## PP_3379, Epimerase KguE, putative in Pseudomonas putida [Q88HH8]

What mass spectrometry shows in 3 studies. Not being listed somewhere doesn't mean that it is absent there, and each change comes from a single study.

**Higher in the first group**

1 g/L isoprenol vs no isoprenol, in Pseudomonas putida KT2440 carrying an empty vector: 2.5x (n=4)

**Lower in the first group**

acetate vs glucose as carbon source, in Pseudomonas putida KT2440 wild-type strain cultures: 75x (n=3)
glucose with acetate vs glucose alone, in Pseudomonas putida KT2440 wild-type strain cultures: 6.1x (n=3)
24 h vs 8 h in deepwell plates, in Pseudomonas putida KT2440 engineered strain 2595: 8.1x (n=3)
48 h vs 8 h in deepwell plates, in Pseudomonas putida KT2440 engineered strain 2595: 9.1x (n=3)
24 h vs 8 h in tubes, in Pseudomonas putida KT2440 engineered strain 2595: 11x (n=3)
48 h vs 8 h in tubes, in Pseudomonas putida KT2440 engineered strain 2595: 41x (n=3)
CRISPRi of PP_0812, PP_0815 vs control strain, in Pseudomonas putida KT2440 isoprenol-producing CRISPRi strains: 6.2x (n=3)
CRISPRi of PP_0812, PP_1769 vs control strain, in Pseudomonas putida KT2440 isoprenol-producing CRISPRi strains: 1.9x (n=3)
CRISPRi of PP_0812, PP_4189 vs control strain, in Pseudomonas putida KT2440 isoprenol-producing CRISPRi strains: 2.3x (n=3)
CRISPRi of PP_0813, PP_0814, PP_1769 vs control strain, in Pseudomonas putida KT2440 isoprenol-producing CRISPRi strains: 2.6x (n=3)
CRISPRi of PP_0813, PP_0814 vs control strain, in Pseudomonas putida KT2440 isoprenol-producing CRISPRi strains: 1.8x (n=3)